Title: Liver lipids of female humanized PPARα mice on a Western-style diet

These are liver lipids from female mice whose own PPARα gene is replaced by the human version. PPARα is the nuclear receptor that switches on hepatic fatty acid oxidation. The mice ate a diet modelled on typical American intake and drank sucrose-sweetened vehicle water, serving as controls in a study of the perfluorinated chemical PFOA.

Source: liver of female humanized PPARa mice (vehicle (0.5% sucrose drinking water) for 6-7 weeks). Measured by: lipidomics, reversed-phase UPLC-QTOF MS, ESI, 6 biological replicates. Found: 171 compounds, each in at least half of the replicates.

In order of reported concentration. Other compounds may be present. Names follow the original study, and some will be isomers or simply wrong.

rank,compound
1,PC 36:4
2,PC 38:4
3,CE 16:0
4,PC 36:2
5,PC 38:6
6,PC 16:0_18:1
7,PC 38:5
8,PC 36:3
9,PE 38:6
10,PE 38:4
11,CE 18:2
12,PC 38:3
13,PC 40:6
14,TG 16:0_18:1_18:2
15,PC 36:1
16,TG 16:0_18:1_18:1
17,TG 18:1_18:1_18:1
18,TG 18:1_18:1_18:2
19,TG 16:0_18:2_18:2
20,PC 40:7
21,TG 18:1_18:2_18:2
22,PE 36:4
23,LPC 16:0
24,TG 54:2
25,TG 14:0_18:1_18:1
26,PC 16:0_16:0
27,SM 40:1;O2
28,LPC 18:0
29,TG 50:1
30,PC 34:3
31,TG 50:3
32,PE 34:2
33,PC 32:1
34,TG 52:3
35,TG 52:2
36,TG 18:2_18:2_18:2 or TG 18:1_18:2_18:3
37,TG 54:3
38,TG 54:4
39,SM 34:1;O2
40,TG 16:0_18:2_18:3
41,TG 16:0_18:0_18:1
42,LPC 18:1
43,SM 18:1;O2/24:0
44,LPC 20:4
45,TG 56:3
46,TG 52:4
47,PC 36:5
48,TG 51:2
49,CE 20:3
50,PI 18:0_20:4
51,LPC 18:2
52,TG 16:0_18:2_22:5
53,PC 37:4
54,PC 40:5
55,PC 35:2
56,SM 41:1;O2
57,TG 56:4
58,PC 40:8
59,PE O-38:5 or PE P-38:4
60,TG 54:5
61,CE 18:0
62,SM 42:2;O2
63,PC 38:2
64,TG 14:0_18:2_18:2
65,LPC 22:6
66,TG 53:3
67,TG 16:0_18:1_22:5 or TG 18:1_18:1_20:4
68,PE 16:0_18:1
69,Cer 18:1;O2/24:1
70,LPE 18:1
71,TG 50:2
72,PC O-34:3
73,TG 51:3
74,CE 20:4
75,TG 14:0_16:0_18:1
76,TG 53:2
77,TG 18:0_18:1_20:4
78,PC 39:6
79,TG 12:0_18:1_18:1 or TG 14:0_16:0_18:2
80,SM 36:1;O2
81,PE O-16:0/22:6 or PE P-18:0/20:5
82,TG 56:5
83,TG 58:9
84,TG 53:4
85,TG 54:6
86,CE 20:5
87,PC 33:1
88,TG 18:1_18:1_22:6
89,TG 16:0_18:2_22:6
90,PC 35:1
91,DG 18:1_18:1
92,Cer 42:1;O2
93,Cer 18:1;O2/24:0
94,PC O-38:5
95,TG 48:3
96,PC 37:2
97,SM 42:1;O2
98,PC O-16:0_18:1
99,PC 32:2
100,PC 30:0
101,PC 35:4
102,PC 35:3
103,PC 40:4
104,TG 52:5
105,TG 54:1
106,TG 50:0
107,Cer 18:1;O2/16:0
108,CE 18:1
109,TG 16:0_16:0_16:0
110,Cer 18:1;O2/22:0
111,TG 56:6
112,TG 56:2
113,TG 52:6
114,SM 42:3;O2
115,LPC 20:3
116,PE P-18:0/22:6
117,PC O-32:0
118,PC 33:0
119,TG 51:1
120,TG 51:4
121,PC 37:3
122,TG 49:2
123,Cer 18:1;O2/23:0
124,TG 54:7
125,TG 53:5
126,SM 41:2;O2
127,LPC 16:1
128,HexCer 18:1;O2/22:0
129,SM 40:2;O2
130,SM 33:1;O2
131,SM 34:0;O2
132,TG 48:1
133,PC 31:0
134,PC 37:5
135,TG 58:6
136,TG 55:5
137,SM 39:1;O2
138,TG 12:0_16:1_18:1
139,TG 12:0_16:0_18:2
140,TG 50:5
141,PC P-18:0/22:6
142,TG 49:3
143,PC 18:0_18:0
144,PC 38:1
145,TG 49:1
146,PC O-34:2
147,TG 46:0
148,TG 48:0
149,PC 42:6
150,SM 36:0;O2
151,HexCer 18:1;O2/24:0
152,TG 60:7
153,PC O-40:6
154,LPC 22:5
155,PC O-36:3
156,Cer 18:1;O2/25:0
157,SM 38:2;O2
158,SM 32:1;O2
159,SM 36:2;O2
160,PC P-18:0_22:6
161,SM 35:1;O2
162,TG 52:0
163,PC 37:1
164,TG O-52:2 or TG P-52:1
165,TG 47:2
166,TG 49:0
167,TG O-50:1 or TG P-50:0
168,Cer 18:1;O2/14:0
169,TG 47:1
170,TG 18:0_18:0_18:0
171,TG O-52:1 or TG P-52:0

Arachidonate- and DHA-containing phosphatidylcholines such as PC 36:4, PC 38:4 and PC 38:6 rank high, with cholesteryl palmitate and triacylglycerols also prominent. Each lipid class was quantified against one internal standard, so comparisons between classes are approximate.